**Pseudomonas putida pcaG – Protocatechuate 3,4-dioxygenase, alpha subunit**

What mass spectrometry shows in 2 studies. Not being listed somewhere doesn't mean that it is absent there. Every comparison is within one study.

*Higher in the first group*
• fleQ deletion vs parent strain — engineered Pseudomonas putida KT2440 strain 2162 cells — 1.8-fold (n=4)
• gacA deletion vs parent strain — engineered Pseudomonas putida KT2440 strain 2162 cells — 2.8-fold (n=4)
• 24 h vs 8 h in tubes — Pseudomonas putida KT2440 engineered strain 2595 — 12-fold (n=3)
• 48 h vs 8 h in tubes — Pseudomonas putida KT2440 engineered strain 2595 — 9.1-fold (n=3)